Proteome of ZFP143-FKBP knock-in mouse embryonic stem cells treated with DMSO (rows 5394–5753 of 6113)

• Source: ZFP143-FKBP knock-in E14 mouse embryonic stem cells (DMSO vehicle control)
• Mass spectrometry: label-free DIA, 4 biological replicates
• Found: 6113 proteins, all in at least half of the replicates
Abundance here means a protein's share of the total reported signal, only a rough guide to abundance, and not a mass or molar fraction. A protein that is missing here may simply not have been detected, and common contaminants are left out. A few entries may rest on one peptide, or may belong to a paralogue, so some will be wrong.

| Gene | Name | Amount (ppm) | Seen in |
| --- | --- | --- | --- |
| Nedd4l | E3 ubiquitin-protein ligase NEDD4-like | 3.1 | 4/4 |
| Ndel1 | Nuclear distribution protein nudE-like 1 | 3.1 | 4/4 |
| Bicd1 | Protein bicaudal D homolog 1 | 3.1 | 4/4 |
| Nt5c3a | Cytosolic 5'-nucleotidase 3A | 3.1 | 4/4 |
| Fancm | Fanconi anemia group M protein homolog | 3.1 | 4/4 |
| Esco1 | N-acetyltransferase ESCO1 | 3.1 | 4/4 |
| Tspan31 | Tetraspanin-31 | 3.1 | 4/4 |
| Tcf4 | Transcription factor 4 | 3.1 | 4/4 |
| Rptor | Regulatory-associated protein of mTOR | 3.1 | 4/4 |
| Birc2 | Baculoviral IAP repeat-containing protein 2 | 3 | 4/4 |
| Styxl2 | Serine/threonine/tyrosine-interacting-like protein 2 | 3 | 4/4 |
| Senp8 | Sentrin-specific protease 8 | 3 | 4/4 |
| Prr11 | Proline-rich protein 11 | 3 | 4/4 |
| Zfp91 | E3 ubiquitin-protein ligase ZFP91 | 3 | 4/4 |
| Tyw1 | S-adenosyl-L-methionine-dependent tRNA 4-demethylwyosine synthase TYW1 | 3 | 4/4 |
| Lrrc8d | Volume-regulated anion channel subunit LRRC8D | 3 | 4/4 |
| Sec63 | Translocation protein SEC63 homolog | 3 | 4/4 |
| Bcl3 | B-cell lymphoma 3 protein homolog | 3 | 4/4 |
| Kat2b | Histone acetyltransferase KAT2B | 3 | 4/4 |
| Aamdc | Mth938 domain-containing protein | 3 | 4/4 |
| Zfx | Zinc finger X-chromosomal protein | 3 | 4/4 |
| DSCC1 | Sister chromatid cohesion protein DCC1 | 3 | 4/4 |
| Nme3 | Nucleoside diphosphate kinase 3 | 3 | 4/4 |
| Oxnad1 | Oxidoreductase NAD-binding domain-containing protein 1 | 3 | 4/4 |
| Smad3 | Mothers against decapentaplegic homolog 3 | 3 | 4/4 |
| Pdk1 | [Pyruvate dehydrogenase (acetyl-transferring)] kinase isozyme 1, mitochondrial | 3 | 4/4 |
| Ndufaf3 | NADH dehydrogenase [ubiquinone] 1 alpha subcomplex assembly factor 3 | 3 | 4/4 |
| Dynlt1 | Dynein light chain Tctex-type 1 | 3 | 4/4 |
| Reep1 | Receptor expression-enhancing protein 1 | 2.9 | 4/4 |
| Vamp4 | Vesicle-associated membrane protein 4 | 2.9 | 4/4 |
| Map9 | Microtubule-associated protein 9 | 2.9 | 4/4 |
| Ska1 | SKA complex subunit 1 | 2.9 | 4/4 |
| Pcolce | Procollagen C-endopeptidase enhancer 1 | 2.9 | 4/4 |
| Wdr73 | Integrator complex assembly factor WDR73 | 2.9 | 4/4 |
| Ankrd46 | Ankyrin repeat domain-containing protein 46 | 2.9 | 4/4 |
| Lmf2 | Lipase maturation factor 2 | 2.9 | 4/4 |
| Nenf | Neudesin | 2.9 | 4/4 |
| Plekhm1 | Pleckstrin homology domain-containing family M member 1 | 2.9 | 4/4 |
| Pi4ka | Phosphatidylinositol 4-kinase alpha | 2.9 | 4/4 |
| Kat8 | Histone acetyltransferase KAT8 | 2.9 | 4/4 |
| Ube2g2 | Ubiquitin-conjugating enzyme E2 G2 | 2.9 | 3/4 |
| Lcmt2 | tRNA wybutosine-synthesizing protein 4 | 2.9 | 4/4 |
| Gpbp1l1 | Vasculin-like protein 1 | 2.9 | 4/4 |
| Lifr | Leukemia inhibitory factor receptor | 2.9 | 3/4 |
| Faap100 | Fanconi anemia core complex-associated protein 100 | 2.9 | 4/4 |
| Tdrd12 | Putative ATP-dependent RNA helicase TDRD12 | 2.9 | 4/4 |
| Brme1 | Break repair meiotic recombinase recruitment factor 1 | 2.8 | 4/4 |
| Otulin | Ubiquitin thioesterase otulin | 2.8 | 4/4 |
| Dync2i2 | Cytoplasmic dynein 2 intermediate chain 2 | 2.8 | 4/4 |
| Dock11 | Dedicator of cytokinesis protein 11 | 2.8 | 4/4 |
| Cog3 | Conserved oligomeric Golgi complex subunit 3 | 2.8 | 4/4 |
| Bet1 | BET1 homolog | 2.8 | 4/4 |
| Ubr1 | E3 ubiquitin-protein ligase UBR1 | 2.8 | 3/4 |
| Zcchc7 | Zinc finger CCHC domain-containing protein 7 | 2.8 | 4/4 |
| Mast4 | Microtubule-associated serine/threonine-protein kinase 4 | 2.8 | 4/4 |
| Sik1 | Serine/threonine-protein kinase SIK1 | 2.8 | 4/4 |
| Akr1b8 | Aldose reductase-related protein 2 | 2.8 | 4/4 |
| Tubgcp2 | Gamma-tubulin complex component 2 | 2.8 | 3/4 |
| Fbrs | Probable fibrosin-1 | 2.8 | 3/4 |
| Bloc1s2 | Biogenesis of lysosome-related organelles complex 1 subunit 2 | 2.8 | 2/4 |
| Golm2 | Protein GOLM2 | 2.8 | 4/4 |
| Cdc7 | Cell division cycle 7-related protein kinase | 2.8 | 4/4 |
| Pcgf2 | Polycomb group RING finger protein 2 | 2.8 | 4/4 |
| Ptov1 | Prostate tumor-overexpressed gene 1 protein homolog | 2.8 | 4/4 |
| Exo1 | Exonuclease 1 | 2.8 | 4/4 |
| Wdr48 | WD repeat-containing protein 48 | 2.8 | 4/4 |
| Traf2 | TNF receptor-associated factor 2 | 2.8 | 2/4 |
| Dtx3l | E3 ubiquitin-protein ligase DTX3L | 2.8 | 4/4 |
| Fry | Protein furry homolog | 2.8 | 4/4 |
| Rab3a | Ras-related protein Rab-3A | 2.7 | 4/4 |
| Mcfd2 | Multiple coagulation factor deficiency protein 2 homolog | 2.7 | 4/4 |
| Osbpl10 | Oxysterol-binding protein-related protein 10 | 2.7 | 4/4 |
| Relb | Transcription factor RelB | 2.7 | 4/4 |
| Dnmt3l | DNA (cytosine-5)-methyltransferase 3-like | 2.7 | 4/4 |
| Tab1 | TGF-beta-activated kinase 1 and MAP3K7-binding protein 1 | 2.7 | 4/4 |
| Zfp36l2/Zfp36l1 | mRNA decay activator protein ZFP36L2 | 2.7 | 4/4 |
| Tasor2 | Protein TASOR 2 | 2.7 | 4/4 |
| Epcam | Epithelial cell adhesion molecule | 2.7 | 4/4 |
| Tmem168 | Transmembrane protein 168 | 2.7 | 3/4 |
| Ube2b | Ubiquitin-conjugating enzyme E2 B | 2.7 | 4/4 |
| Nxn | Nucleoredoxin | 2.7 | 4/4 |
| Cgnl1 | Cingulin-like protein 1 | 2.7 | 4/4 |
| Thumpd2 | U6 snRNA (guanine-N(2))-methyltransferase THUMPD2 | 2.7 | 4/4 |
| Scamp1 | Secretory carrier-associated membrane protein 1 | 2.7 | 4/4 |
| Pan2 | PAN2-PAN3 deadenylation complex catalytic subunit Pan2 | 2.7 | 4/4 |
| Zfhx2 | Zinc finger homeobox protein 2 | 2.7 | 4/4 |
| Rmnd5a | E3 ubiquitin-protein ligase RMND5A | 2.7 | 4/4 |
| Rbsn | Rabenosyn-5 | 2.7 | 4/4 |
| Erlec1 | Endoplasmic reticulum lectin 1 | 2.7 | 4/4 |
| Mtcl3 | Microtubule cross-linking factor 3 | 2.7 | 4/4 |
| Prodh | Proline dehydrogenase 1, mitochondrial | 2.6 | 4/4 |
| Zkscan3 | Zinc finger protein with KRAB and SCAN domains 3 | 2.6 | 4/4 |
| Gzf1 | GDNF-inducible zinc finger protein 1 | 2.6 | 4/4 |
| Rnd3 | Rho-related GTP-binding protein RhoE | 2.6 | 4/4 |
| Syce2 | Synaptonemal complex central element protein 2 | 2.6 | 3/4 |
| Zic3 | Zinc finger protein ZIC 3 | 2.6 | 3/4 |
| Brms1l | Breast cancer metastasis-suppressor 1-like protein | 2.6 | 4/4 |
| Pja1 | E3 ubiquitin-protein ligase Praja-1 | 2.6 | 4/4 |
| Isca1 | Iron-sulfur cluster assembly 1 homolog, mitochondrial | 2.6 | 4/4 |
| Plcd3 | 1-phosphatidylinositol 4,5-bisphosphate phosphodiesterase delta-3 | 2.6 | 4/4 |
| Hspa13 | Heat shock 70 kDa protein 13 | 2.6 | 4/4 |
| Plscr1 | Phospholipid scramblase 1 | 2.6 | 4/4 |
| Nopchap1 | NOP protein chaperone 1 | 2.6 | 4/4 |
| Rxrb | Retinoic acid receptor RXR-beta | 2.6 | 3/4 |
| Misp | Mitotic interactor and substrate of PLK1 | 2.6 | 4/4 |
| Wdr59 | GATOR2 complex protein WDR59 | 2.6 | 4/4 |
| Zfp37 | Zinc finger protein 37 | 2.6 | 4/4 |
| Talpid3 | Protein TALPID3 | 2.6 | 4/4 |
| Cry2 | Cryptochrome-2 | 2.6 | 4/4 |
| Rad9a | Cell cycle checkpoint control protein RAD9A | 2.6 | 4/4 |
| Fer | Tyrosine-protein kinase Fer | 2.6 | 4/4 |
| Cdc23 | Cell division cycle protein 23 homolog | 2.6 | 4/4 |
| Manba | Beta-mannosidase | 2.6 | 4/4 |
| Farp1 | FERM, ARHGEF and pleckstrin domain-containing protein 1 | 2.6 | 4/4 |
| Bloc1s4 | Biogenesis of lysosome-related organelles complex 1 subunit 4 | 2.6 | 4/4 |
| Ppp3r1 | Calcineurin subunit B type 1 | 2.6 | 4/4 |
| Golga7 | Golgin subfamily A member 7 | 2.5 | 4/4 |
| Reep5 | Receptor expression-enhancing protein 5 | 2.5 | 3/4 |
| Coq5 | 2-methoxy-6-polyprenyl-1,4-benzoquinol methylase, mitochondrial | 2.5 | 4/4 |
| B4galnt3 | Beta-1,4-N-acetylgalactosaminyltransferase 3 | 2.5 | 3/4 |
| Trim35 | E3 ubiquitin-protein ligase TRIM35 | 2.5 | 3/4 |
| Cap2 | Adenylyl cyclase-associated protein 2 | 2.5 | 2/4 |
| Mib2 | E3 ubiquitin-protein ligase MIB2 | 2.5 | 4/4 |
| Prkaa2 | 5'-AMP-activated protein kinase catalytic subunit alpha-2 | 2.5 | 3/4 |
| Gprasp2 | G-protein coupled receptor-associated sorting protein 2 | 2.5 | 4/4 |
| Atxn7l3 | Ataxin-7-like protein 3 | 2.5 | 4/4 |
| Stim1 | Stromal interaction molecule 1 | 2.5 | 4/4 |
| Slc39a7 | Zinc transporter SLC39A7 | 2.5 | 4/4 |
| Glmn | Glomulin | 2.5 | 4/4 |
| Mios | GATOR2 complex protein MIOS | 2.5 | 4/4 |
| Bcor | BCL-6 corepressor | 2.5 | 4/4 |
| Asxl1 | Polycomb group protein ASXL1 | 2.5 | 4/4 |
| Rfx5 | DNA-binding protein Rfx5 | 2.5 | 4/4 |
| Tm2d2 | TM2 domain-containing protein 2 | 2.5 | 4/4 |
| Fadd | FAS-associated death domain protein | 2.4 | 4/4 |
| Rogdi | Protein rogdi homolog | 2.4 | 4/4 |
| Adipor1 | Adiponectin receptor protein 1 | 2.4 | 3/4 |
| Myo7a | Unconventional myosin-VIIa | 2.4 | 4/4 |
| Cop1 | E3 ubiquitin-protein ligase COP1 | 2.4 | 4/4 |
| Pprc1 | Peroxisome proliferator-activated receptor gamma coactivator-related protein 1 | 2.4 | 4/4 |
| Rbl1 | Retinoblastoma-like protein 1 | 2.4 | 4/4 |
| Yipf6 | Protein YIPF6 | 2.4 | 4/4 |
| Rab2b | Ras-related protein Rab-2B | 2.4 | 4/4 |
| Nfatc3 | Nuclear factor of activated T-cells, cytoplasmic 3 | 2.4 | 4/4 |
| Egfl7 | Epidermal growth factor-like protein 7 | 2.4 | 4/4 |
| Mff | Mitochondrial fission factor | 2.4 | 4/4 |
| Mrpl10 | Large ribosomal subunit protein uL10m | 2.4 | 4/4 |
| Q9CX25 | Uncharacterized protein C10orf143 homolog | 2.4 | 3/4 |
| Asap1 | Arf-GAP with SH3 domain, ANK repeat and PH domain-containing protein 1 | 2.4 | 4/4 |
| Vps8 | Vacuolar protein sorting-associated protein 8 homolog | 2.4 | 3/4 |
| Mex3d | RNA-binding protein MEX3D | 2.4 | 4/4 |
| Fez2 | Fasciculation and elongation protein zeta-2 | 2.4 | 4/4 |
| Tmed4 | Transmembrane emp24 domain-containing protein 4 | 2.4 | 3/4 |
| Arsa | Arylsulfatase A | 2.4 | 4/4 |
| Nprl3 | GATOR1 complex protein NPRL3 | 2.4 | 4/4 |
| Zmynd11 | Zinc finger MYND domain-containing protein 11 | 2.4 | 4/4 |
| Limd1 | LIM domain-containing protein 1 | 2.4 | 4/4 |
| Cnnm3 | Metal transporter CNNM3 | 2.4 | 4/4 |
| Plin2 | Perilipin-2 | 2.4 | 2/4 |
| Snapc4 | snRNA-activating protein complex subunit 4 | 2.4 | 4/4 |
| Zfp646 | Zinc finger protein 646 | 2.4 | 4/4 |
| Snap47 | Synaptosomal-associated protein 47 | 2.4 | 4/4 |
| Rarg | Retinoic acid receptor gamma | 2.4 | 4/4 |
| Igsf3 | Immunoglobulin superfamily member 3 | 2.4 | 4/4 |
| Tbc1d31 | TBC1 domain family member 31 | 2.3 | 4/4 |
| Mtrf1l | Peptide chain release factor 1-like, mitochondrial | 2.3 | 4/4 |
| Snx29 | Sorting nexin-29 | 2.3 | 4/4 |
| Tsc1 | Hamartin | 2.3 | 4/4 |
| Tk2 | Thymidine kinase 2, mitochondrial | 2.3 | 3/4 |
| Gtf2h3 | General transcription factor IIH subunit 3 | 2.3 | 4/4 |
| Slx4 | Structure-specific endonuclease subunit SLX4 | 2.3 | 4/4 |
| Hyls1 | Centriolar and ciliogenesis-associated protein HYLS1 | 2.3 | 4/4 |
| Fam117b | Protein FAM117B | 2.3 | 4/4 |
| Dpp4 | Dipeptidyl peptidase 4 | 2.3 | 2/4 |
| Glt1d1 | Glycosyltransferase 1 domain-containing protein 1 | 2.3 | 4/4 |
| Klhl7 | Kelch-like protein 7 | 2.3 | 4/4 |
| Crbn | Protein cereblon | 2.3 | 4/4 |
| Tenm4 | Teneurin-4 | 2.3 | 4/4 |
| Cttnbp2 | Cortactin-binding protein 2 | 2.3 | 4/4 |
| Rfwd3 | E3 ubiquitin-protein ligase RFWD3 | 2.3 | 4/4 |
| Dync2li1 | Cytoplasmic dynein 2 light intermediate chain 1 | 2.3 | 4/4 |
| Dennd2a | DENN domain-containing protein 2A | 2.3 | 4/4 |
| Dnajc1 | DnaJ homolog subfamily C member 1 | 2.3 | 4/4 |
| Shprh | E3 ubiquitin-protein ligase SHPRH | 2.3 | 4/4 |
| Pde4dip | Myomegalin | 2.3 | 4/4 |
| Atat1 | Alpha-tubulin N-acetyltransferase 1 | 2.3 | 4/4 |
| Unkl | Putative E3 ubiquitin-protein ligase UNKL | 2.3 | 4/4 |
| Mapk8ip3 | C-Jun-amino-terminal kinase-interacting protein 3 | 2.3 | 3/4 |
| Ror2 | Tyrosine-protein kinase transmembrane receptor ROR2 | 2.3 | 4/4 |
| Nckap5l | Nck-associated protein 5-like | 2.3 | 4/4 |
| Cntrob | Centrobin | 2.3 | 4/4 |
| Pcyox1 | Prenylcysteine oxidase 1 | 2.3 | 4/4 |
| Enkd1 | Enkurin domain-containing protein 1 | 2.3 | 4/4 |
| Herpud1 | Homocysteine-responsive endoplasmic reticulum-resident ubiquitin-like domain member 1 protein | 2.3 | 4/4 |
| F11r | Junctional adhesion molecule A | 2.2 | 4/4 |
| Lpar1 | Lysophosphatidic acid receptor 1 | 2.2 | 4/4 |
| Rhob | Rho-related GTP-binding protein RhoB | 2.2 | 3/4 |
| Cep72 | Centrosomal protein of 72 kDa | 2.2 | 4/4 |
| Chd6 | Chromodomain-helicase-DNA-binding protein 6 | 2.2 | 4/4 |
| Dusp3 | Dual specificity protein phosphatase 3 | 2.2 | 4/4 |
| Mtrf1 | Peptide chain release factor 1, mitochondrial | 2.2 | 4/4 |
| Kif18a | Kinesin-like protein KIF18A | 2.2 | 4/4 |
| Svbp | Small vasohibin-binding protein | 2.2 | 4/4 |
| Cyb5r4 | Cytochrome b5 reductase 4 | 2.2 | 3/4 |
| Ube2e3 | Ubiquitin-conjugating enzyme E2 E3 | 2.2 | 4/4 |
| Ube2q1 | Ubiquitin-conjugating enzyme E2 Q1 | 2.2 | 3/4 |
| Cluap1 | Clusterin-associated protein 1 | 2.2 | 4/4 |
| Adck1 | AarF domain-containing protein kinase 1 | 2.2 | 4/4 |
| Znf131 | Zinc finger protein 131 | 2.2 | 4/4 |
| Tbl1x | F-box-like/WD repeat-containing protein TBL1X | 2.2 | 4/4 |
| C2cd5 | C2 domain-containing protein 5 | 2.2 | 3/4 |
| Bet1l | BET1-like protein | 2.2 | 4/4 |
| Prr14 | Proline-rich protein 14 | 2.2 | 4/4 |
| Optn | Optineurin | 2.2 | 4/4 |
| Znf513 | Zinc finger protein 513 | 2.2 | 4/4 |
| Tusc3 | Dolichyl-diphosphooligosaccharide--protein glycosyltransferase subunit TUSC3 | 2.2 | 4/4 |
| Jmy | Junction-mediating and -regulatory protein | 2.2 | 4/4 |
| Tmed1 | Transmembrane emp24 domain-containing protein 1 | 2.2 | 4/4 |
| Stim2 | Stromal interaction molecule 2 | 2.2 | 4/4 |
| Fam234a | Protein FAM234A | 2.2 | 4/4 |
| Pard6g | Partitioning defective 6 homolog gamma | 2.2 | 4/4 |
| Ssh1 | Protein phosphatase Slingshot homolog 1 | 2.2 | 4/4 |
| Rlig1 | RNA ligase 1 | 2.2 | 4/4 |
| R3hdm2 | R3H domain-containing protein 2 | 2.2 | 4/4 |
| Vwa8 | von Willebrand factor A domain-containing protein 8 | 2.1 | 4/4 |
| Mtif2 | Translation initiation factor IF-2, mitochondrial | 2.1 | 4/4 |
| Sh3rf1 | E3 ubiquitin-protein ligase SH3RF1 | 2.1 | 4/4 |
| Fancd2 | Fanconi anemia group D2 protein homolog | 2.1 | 4/4 |
| Naprt | Nicotinate phosphoribosyltransferase | 2.1 | 4/4 |
| Trp53inp1 | Tumor protein p53-inducible nuclear protein 1 | 2.1 | 3/4 |
| Arfrp1 | ADP-ribosylation factor-related protein 1 | 2.1 | 4/4 |
| Alg11 | GDP-Man:Man(3)GlcNAc(2)-PP-Dol alpha-1,2-mannosyltransferase | 2.1 | 2/4 |
| Cenpw | Centromere protein W | 2.1 | 3/4 |
| Pars2 | Probable proline--tRNA ligase, mitochondrial | 2.1 | 3/4 |
| Npc1 | NPC intracellular cholesterol transporter 1 | 2.1 | 4/4 |
| Cenpb | Major centromere autoantigen B | 2.1 | 3/4 |
| Parp12 | Protein mono-ADP-ribosyltransferase PARP12 | 2.1 | 4/4 |
| Zfand5/Zfand6 | AN1-type zinc finger protein 5 | 2.1 | 4/4 |
| Mtln | Mitoregulin | 2.1 | 4/4 |
| Zfyve27 | Protrudin | 2.1 | 4/4 |
| Uckl1 | Uridine-cytidine kinase-like 1 | 2.1 | 4/4 |
| Taok2 | Serine/threonine-protein kinase TAO2 | 2.1 | 4/4 |
| Ngly1 | Peptide-N(4)-(N-acetyl-beta-glucosaminyl)asparagine amidase | 2.1 | 3/4 |
| Acot1/Acot6/Acot2 | Acyl-coenzyme A thioesterase 1 | 2.1 | 3/4 |
| Ctnnd2 | Catenin delta-2 | 2.1 | 4/4 |
| Zbtb1 | Zinc finger and BTB domain-containing protein 1 | 2.1 | 4/4 |
| Stmn4 | Stathmin-4 | 2 | 4/4 |
| Znf865 | Zinc finger protein 865 | 2 | 4/4 |
| Cep170b | Centrosomal protein of 170 kDa protein B | 2 | 4/4 |
| Ccdc102a | Coiled-coil domain-containing protein 102A | 2 | 4/4 |
| Nr3c1 | Glucocorticoid receptor | 2 | 4/4 |
| Ipo8 | Importin-8 | 2 | 4/4 |
| Ubxn8 | UBX domain-containing protein 8 | 2 | 4/4 |
| Ceacam1 | Cell adhesion molecule CEACAM1 | 2 | 4/4 |
| Ercc1 | DNA excision repair protein ERCC-1 | 2 | 4/4 |
| Opa3 | Optic atrophy 3 protein homolog | 2 | 4/4 |
| Atmin | ATM interactor | 2 | 4/4 |
| Fgf4 | Fibroblast growth factor 4 | 2 | 3/4 |
| Psen2 | Presenilin-2 | 2 | 4/4 |
| Znf354c | Zinc finger protein 354C | 2 | 4/4 |
| Klf9 | Krueppel-like factor 9 | 2 | 4/4 |
| Snai1 | Zinc finger protein SNAI1 | 2 | 4/4 |
| Mapkapk3 | MAP kinase-activated protein kinase 3 | 2 | 4/4 |
| Rcor3 | REST corepressor 3 | 2 | 4/4 |
| Znf112 | Zinc finger protein 112 | 2 | 4/4 |
| Vps26c | Vacuolar protein sorting-associated protein 26C | 2 | 4/4 |
| Rwdd2b | RWD domain-containing protein 2B | 2 | 4/4 |
| Nol3 | Nucleolar protein 3 | 2 | 4/4 |
| Ggcx | Vitamin K-dependent gamma-carboxylase | 2 | 4/4 |
| Borcs6 | BLOC-1-related complex subunit 6 | 2 | 4/4 |
| Tmod2 | Tropomodulin-2 | 2 | 4/4 |
| Ralgapa1 | Ral GTPase-activating protein subunit alpha-1 | 1.9 | 4/4 |
| Jtb | Protein JTB | 1.9 | 3/4 |
| Mcm9 | DNA helicase MCM9 | 1.9 | 4/4 |
| Mpc2 | Mitochondrial pyruvate carrier 2 | 1.9 | 4/4 |
| Zcchc9 | Zinc finger CCHC domain-containing protein 9 | 1.9 | 3/4 |
| Tgfbr1 | TGF-beta receptor type-1 | 1.9 | 4/4 |
| Pi15 | Peptidase inhibitor 15 | 1.9 | 4/4 |
| Lipt2 | Octanoyl-[acyl-carrier-protein]:protein N-octanoyltransferase LIPT2, mitochondrial | 1.9 | 4/4 |
| Mycn | N-myc proto-oncogene protein | 1.9 | 4/4 |
| Mettl15 | 12S rRNA N(4)-cytidine methyltransferase METTL15 | 1.9 | 4/4 |
| Wdcp | WD repeat and coiled-coil-containing protein | 1.9 | 4/4 |
| Ifitm1 | Interferon-induced transmembrane protein 1 | 1.9 | 3/4 |
| Sh2b3 | SH2B adapter protein 3 | 1.9 | 4/4 |
| Atf7ip2 | Activating transcription factor 7-interacting protein 2 | 1.9 | 4/4 |
| Maml1 | Mastermind-like protein 1 | 1.9 | 4/4 |
| Saysd1 | SAYSvFN domain-containing protein 1 | 1.9 | 4/4 |
| Hdac4 | Histone deacetylase 4 | 1.9 | 4/4 |
| Med31 | Mediator of RNA polymerase II transcription subunit 31 | 1.9 | 4/4 |
| Des | Desmin | 1.9 | 4/4 |
| Hacl1 | 2-hydroxyacyl-CoA lyase 1 | 1.9 | 4/4 |
| Tsen54 | tRNA-splicing endonuclease subunit Sen54 | 1.9 | 4/4 |
| Rab19 | Ras-related protein Rab-19 | 1.9 | 4/4 |
| Ikbip | Inhibitor of nuclear factor kappa-B kinase-interacting protein | 1.8 | 4/4 |
| Prorp | Mitochondrial ribonuclease P catalytic subunit | 1.8 | 4/4 |
| Lrif1 | Ligand-dependent nuclear receptor-interacting factor 1 | 1.8 | 3/4 |
| Tmem106b | Transmembrane protein 106B | 1.8 | 4/4 |
| Ptp4a2 | Protein tyrosine phosphatase type IVA 2 | 1.8 | 4/4 |
| Dgkz | Diacylglycerol kinase zeta | 1.8 | 4/4 |
| Togaram1 | TOG array regulator of axonemal microtubules protein 1 | 1.8 | 4/4 |
| Rel | Proto-oncogene c-Rel | 1.8 | 4/4 |
| Gja1 | Gap junction alpha-1 protein | 1.8 | 3/4 |
| Ercc6l2 | DNA excision repair protein ERCC-6-like 2 | 1.8 | 4/4 |
| Tesk2 | Dual specificity testis-specific protein kinase 2 | 1.8 | 4/4 |
| Tab3 | TGF-beta-activated kinase 1 and MAP3K7-binding protein 3 | 1.8 | 4/4 |
| Vmp1 | Vacuole membrane protein 1 | 1.8 | 4/4 |
| Brf1 | Transcription factor IIIB 90 kDa subunit | 1.8 | 4/4 |
| Syce1 | Synaptonemal complex central element protein 1 | 1.8 | 4/4 |
| Cdr2l | Cerebellar degeneration-related protein 2-like | 1.8 | 3/4 |
| Vax2 | Ventral anterior homeobox 2 | 1.8 | 4/4 |
| Pacs1 | Phosphofurin acidic cluster sorting protein 1 | 1.8 | 4/4 |
| Piezo1 | Piezo-type mechanosensitive ion channel component 1 | 1.8 | 4/4 |
| Tmem183 | Transmembrane protein 183 | 1.8 | 4/4 |
| Slc44a2 | Choline transporter-like protein 2 | 1.8 | 3/4 |
| Bbc3 | Bcl-2-binding component 3 | 1.8 | 4/4 |
| Palb2 | Partner and localizer of BRCA2 | 1.8 | 4/4 |
| Pggt1b | Geranylgeranyl transferase type-1 subunit beta | 1.8 | 4/4 |
| Septin6 | Septin-6 | 1.8 | 3/4 |
| Ireb2 | Iron-responsive element-binding protein 2 | 1.8 | 4/4 |
| Fbxl20 | F-box/LRR-repeat protein 20 | 1.8 | 4/4 |
| Elf1 | ETS-related transcription factor Elf-1 | 1.8 | 3/4 |
| Exog | Nuclease EXOG, mitochondrial | 1.8 | 4/4 |
| Anapc11 | Anaphase-promoting complex subunit 11 | 1.8 | 4/4 |
| Zbtb17 | Zinc finger and BTB domain-containing protein 17 | 1.8 | 4/4 |
| Dbf4 | Protein DBF4 homolog A | 1.8 | 3/4 |
| Mrpl20 | Large ribosomal subunit protein bL20m | 1.8 | 4/4 |
| Map1a | Microtubule-associated protein 1A | 1.7 | 4/4 |
| Dmwd | Dystrophia myotonica WD repeat-containing protein | 1.7 | 4/4 |
| Abl1 | Tyrosine-protein kinase ABL1 | 1.7 | 4/4 |
| Tspan14 | Tetraspanin-14 | 1.7 | 3/4 |
| Vangl1 | Vang-like protein 1 | 1.7 | 4/4 |
| Spint2 | Kunitz-type protease inhibitor 2 | 1.7 | 4/4 |
| Ing3 | Inhibitor of growth protein 3 | 1.7 | 4/4 |
| Iqcj-Schip1/Schip1 | IQCJ-SCHIP1 readthrough transcript protein | 1.7 | 4/4 |
| Neo1 | Neogenin | 1.7 | 4/4 |
| Sirt2 | NAD-dependent protein deacetylase sirtuin-2 | 1.7 | 3/4 |
| Ttc14 | Tetratricopeptide repeat protein 14 | 1.7 | 4/4 |
| Ttl | Tubulin--tyrosine ligase | 1.7 | 4/4 |
| Il1rl1 | Interleukin-1 receptor-like 1 | 1.7 | 4/4 |
| Cdc123 | Translation initiation factor eIF2 assembly protein | 1.7 | 4/4 |
| Trps1 | Zinc finger transcription factor Trps1 | 1.7 | 4/4 |
| Rufy1 | RUN and FYVE domain-containing protein 1 | 1.7 | 4/4 |
| Actg1 | Actin, cytoplasmic 2 | 1.7 | 4/4 |
| Aplp2 | Amyloid beta precursor like protein 2 | 1.7 | 4/4 |
| Xpc | DNA repair protein complementing XP-C cells homolog | 1.7 | 4/4 |
| Ndufaf8 | NADH dehydrogenase [ubiquinone] 1 alpha subcomplex assembly factor 8 | 1.7 | 4/4 |
| Spg11 | Spatacsin | 1.7 | 3/4 |
| Myh14 | Myosin-14 | 1.7 | 4/4 |
| Sphk2 | Sphingosine kinase 2 | 1.7 | 4/4 |
| Fcho1 | F-BAR domain only protein 1 | 1.6 | 4/4 |
| Nudt19 | Acyl-coenzyme A diphosphatase NUDT19 | 1.6 | 4/4 |
| Ggnbp2 | Gametogenetin-binding protein 2 | 1.6 | 4/4 |
| Dazl | Deleted in azoospermia-like | 1.6 | 4/4 |
| Ift81 | Intraflagellar transport protein 81 homolog | 1.6 | 4/4 |
| Vps18 | Vacuolar protein sorting-associated protein 18 homolog | 1.6 | 3/4 |
| Ergic3 | Endoplasmic reticulum-Golgi intermediate compartment protein 3 | 1.6 | 3/4 |
| Prxl2a | Peroxiredoxin-like 2A | 1.6 | 4/4 |
| Malt1 | Mucosa-associated lymphoid tissue lymphoma translocation protein 1 homolog | 1.6 | 3/4 |
| Dennd2c | DENN domain-containing protein 2C | 1.6 | 4/4 |
| B3galt6 | Beta-1,3-galactosyltransferase 6 | 1.6 | 4/4 |